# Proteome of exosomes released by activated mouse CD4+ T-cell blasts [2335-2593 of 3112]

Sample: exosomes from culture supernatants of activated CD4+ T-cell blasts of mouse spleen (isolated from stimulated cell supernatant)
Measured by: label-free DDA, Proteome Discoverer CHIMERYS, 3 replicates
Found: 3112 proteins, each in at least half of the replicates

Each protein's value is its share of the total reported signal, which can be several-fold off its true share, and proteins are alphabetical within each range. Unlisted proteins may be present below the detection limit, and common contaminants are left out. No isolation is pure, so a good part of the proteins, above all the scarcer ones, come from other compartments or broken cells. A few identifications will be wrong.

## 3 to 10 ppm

| gene | protein id |
| --- | --- |
| Amph | Q7TQF7 |
| Ankfy1 | Q810B6 |
| Antxr2 | Q6DFX2 |
| Arih1 | Q9Z1K5 |
| Arl13b | Q640N2 |
| Arl8a | Q8VEH3 |
| Atp6ap2 | Q9CYN9 |
| Aurka | P97477 |
| Bop1 | P97452 |
| Bud31 | Q6PGH1 |
| Carm1 | Q9WVG6 |
| Ccar2 | Q8VDP4 |
| Ccdc25 | Q78PG9 |
| Cd27 | P41272 |
| Cd55 | Q61475 |
| Cdc20 | Q9JJ66 |
| Cnbp | P53996 |
| Cops6 | O88545 |
| Copz1 | P61924 |
| Cox5a | P12787 |
| Cpsf3 | Q9QXK7 |
| Ctdspl2 | Q8BG15 |
| Cyb5a | P56395 |
| Cyc1 | Q9D0M3 |
| Cyfip1 | Q7TMB8 |
| Dctn2 | Q99KJ8 |
| Dcun1d3 | Q8K0V2 |
| Dis3l2 | Q8CI75 |
| Dnajb11 | Q99KV1 |
| Drg2 | Q9QXB9 |
| Eif2ak4 | Q9QZ05 |
| Eif2b4 | Q61749 |
| Eif4e | P63073 |
| Emc7 | Q9EP72 |
| Ep300 | B2RWS6 |
| Espl1 | P60330 |
| Exoc4 | O35382 |
| Fam151b | D3YUE4 |
| Fkbp15 | Q6P9Q6 |
| Flnb | Q80X90 |
| Fxr2 | Q9WVR4 |
| Ggt1 | Q60928 |
| Gipc1 | Q9Z0G0 |
| Gnl3l | Q6PGG6 |
| Gpd1l | Q3ULJ0 |
| Gpkow | Q56A08 |
| Gstt2 | Q61133 |
| Havcr2 | Q8VIM0 |
| Herc4 | Q6PAV2 |
| Idh1 | O88844 |
| Igbp1 | Q61249 |
| Impa1 | O55023 |
| Impa2 | Q91UZ5 |
| Insr | P15208 |
| Isg15 | Q64339 |
| Itm2a | Q61500 |
| Kdm6b | Q5NCY0 |
| Lig3 | P97386 |
| Llgl1 | Q80Y17 |
| Lta | P09225 |
| Map2k2 | Q63932 |
| Mapkapk2 | P49138 |
| Mcmbp | Q8R3C0 |
| Metap1 | Q8BP48 |
| Mfsd1 | Q9DC37 |
| Mgat1 | P27808 |
| Mrpl58 | Q8R035 |
| Mrps11 | Q9DCA2 |
| Mrps34 | Q9JIK9 |
| Mrps7 | Q80X85 |
| Mrps9 | Q9D7N3 |
| Msh2 | P43247 |
| Myo1e | E9Q634 |
| Naa50 | Q6PGB6 |
| Nagpa | Q8BJ48 |
| Naxe | Q8K4Z3 |
| Ndufa12 | Q7TMF3 |
| Ndufa6 | Q9CQZ5 |
| Nek7 | Q9ES74 |
| Nfkbid | Q2TB02 |
| Nme7 | Q9QXL8 |
| Nrn1 | Q8CFV4 |
| Nudcd2 | Q9CQ48 |
| Odr4 | Q4PJX1 |
| Ostc | Q78XF5 |
| Otulin | Q3UCV8 |
| Parp1 | P11103 |
| Pcyox1 | Q9CQF9 |
| Pgls | Q9CQ60 |
| Pgm2 | Q7TSV4 |
| Pin1 | Q9QUR7 |
| Pip4k2c | Q91XU3 |
| Pld3 | O35405 |
| Pnkp | Q9JLV6 |
| Pnn | O35691 |
| Pola1 | P33609 |
| Ppil3 | Q9D6L8 |
| Ppp1r12a | Q9DBR7 |
| Ppp6r3 | Q922D4 |
| Prp4k | Q61136 |
| Ptpn1 | P35821 |
| Pus1 | Q9WU56 |
| Pycard | Q9EPB4 |
| Rad23a | P54726 |
| Rbm14 | Q8C2Q3 |
| Rbm28 | Q8CGC6 |
| Rcn1 | Q05186 |
| Rcor1 | Q8CFE3 |
| Relt | Q8BX43 |
| Ric8a | Q3TIR3 |
| Rigi | Q6Q899 |
| Rnf31 | Q924T7 |
| Scyl2 | Q8CFE4 |
| Sf3a2 | Q62203 |
| Shkbp1 | Q6P7W2 |
| Sipa1l3 | G3X9J0 |
| Skic8 | Q9ERF3 |
| Slc28a2 | O88627 |
| Sms | P97355 |
| Snrpf | P62307 |
| Stam2 | O88811 |
| Stat3 | P42227 |
| Stxbp6 | Q8R3T5 |
| Supt4h1a | P63271 |
| Tmem154 | Q8C4Q9 |
| Tmem237 | Q3V0J1 |
| Tmem43 | Q9DBS1 |
| Tomm20 | Q9DCC8 |
| Trappc12 | Q8K2L8 |
| Tsn | Q62348 |
| Uba3 | Q8C878 |
| Ube2q1 | Q7TSS2 |
| Vac14 | Q80WQ2 |
| Vcl | Q64727 |
| Vwa5a | Q99KC8 |
| Wdr77 | Q99J09 |
| Xpo5 | Q924C1 |
| Znf638 | Q61464 |

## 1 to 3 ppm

| gene | protein id |
| --- | --- |
| Aaas | P58742 |
| Agap2 | Q3UHD9 |
| Akap13 | E9Q394 |
| Alad | P10518 |
| Ammecr1 | Q9JHT5 |
| Ankrd44 | B2RXR6 |
| Anln | Q8K298 |
| Ap3s1 | Q9DCR2 |
| Arfip1 | G5E8V9 |
| Arfrp1 | Q8BXL7 |
| Atp5mg | Q9CPQ8 |
| Atp6ap1 | Q9R1Q9 |
| Atp7a | Q64430 |
| Avil | O88398 |
| Baz1b | Q9Z277 |
| Bcat2 | O35855 |
| Birc2 | Q62210 |
| Brd4 | Q9ESU6 |
| Camk2d | Q6PHZ2 |
| Camk4 | P08414 |
| Casp2 | P29594 |
| Cd2ap | Q9JLQ0 |
| Cd93 | O89103 |
| Cdk5 | P49615 |
| Cfap20 | Q8BTU1 |
| Chd8 | Q09XV5 |
| Cmip | Q9D486 |
| Cnot9 | Q9JKY0 |
| Ctsb | P10605 |
| Ctsz | Q9WUU7 |
| Dhrs7 | Q9CXR1 |
| Dipk2a | Q3USZ8 |
| Ece1 | Q4PZA2 |
| Efl1 | Q8C0D5 |
| Eif2b2 | Q99LD9 |
| Eif2b5 | Q8CHW4 |
| Ephx1 | Q9D379 |
| Exosc3 | Q7TQK4 |
| FAM120A | Q6A0A9 |
| Fry | E9Q8I9 |
| Gale | Q8R059 |
| Gemin2 | Q9CQQ4 |
| Gpx1 | P11352 |
| Gtf2i | Q9ESZ8 |
| Hsdl2 | Q2TPA8 |
| Hycc2 | Q8C729 |
| Ikbkb | O88351 |
| Lactb2 | Q99KR3 |
| Lipa | Q9Z0M5 |
| Lpcat1 | Q3TFD2 |
| Lrrc40 | Q9CRC8 |
| Lum | P51885 |
| Mark3 | Q03141 |
| Mblac2 | Q8BL86 |
| Mia2 | Q91ZV0 |
| Mkln1 | O89050 |
| Morf4l2 | Q9R0Q4 |
| Mrpl45 | Q9D0Q7 |
| Mug2 | P28666 |
| Myo10 | F8VQB6 |
| Nans | Q99J77 |
| Ndrg2 | Q9QYG0 |
| Nelfb | Q8C4Y3 |
| Nlrc3 | Q5DU56 |
| Nmi | O35309 |
| Nvl | Q9DBY8 |
| Osbp | Q3B7Z2 |
| P2ry1 | P49650 |
| Papss1 | Q60967 |
| Pcyt2 | Q922E4 |
| Pdap1 | Q3UHX2 |
| Pdhb | Q9D051 |
| Pdlim1 | O70400 |
| Pds5b | Q4VA53 |
| Plaat3 | Q8R3U1 |
| Pmvk | Q9D1G2 |
| Ppil1 | Q9D0W5 |
| Ppm1b | P36993 |
| Ppp4r3a | Q6P2K6 |
| Prkaa1 | Q5EG47 |
| Prkcd | P28867 |
| Psmg1 | Q9JK23 |
| Ptpn7 | Q8BUM3 |
| Qki | Q9QYS9 |
| Rilpl1 | Q9JJC6 |
| Rps27l | Q6ZWY3 |
| Rrp9 | Q91WM3 |
| Rwdd1 | Q9CQK7 |
| Scamp4 | Q9JKV5 |
| Senp3 | Q9EP97 |
| Shcbp1 | Q9Z179 |
| Slc12a2 | P55012 |
| Snrnp27 | Q8K194 |
| Sntb1 | Q99L88 |
| Snx1 | Q9WV80 |
| Snx17 | Q8BVL3 |
| Sp110 | Q8BVK9 |
| Srpk1 | O70551 |
| Ssr4 | Q62186 |
| Stk11 | Q9WTK7 |
| Stk39 | Q9Z1W9 |
| Tbxa2r | P30987 |
| Thoc5 | Q8BKT7 |
| Tmem192 | Q9CXT7 |
| Top3b | Q9Z321 |
| Tpd52l2 | Q9CYZ2 |
| Tprg1l | Q9DBS2 |
| Trmt1l | A2RSY6 |
| Tubb6 | Q922F4 |
| Txndc5 | Q91W90 |
| Txnip | Q8BG60 |
| Vdac3 | Q60931 |
| Wdr26 | Q8C6G8 |
| Xab2 | Q9DCD2 |
| Xcl1 | P47993 |
| Xpo4 | Q9ESJ0 |
| Zdhhc2 | P59267 |
| Zdhhc8 | Q5Y5T5 |
| Zmiz1 | Q6P1E1 |
| Zpr1 | Q62384 |
| Zw10 | O54692 |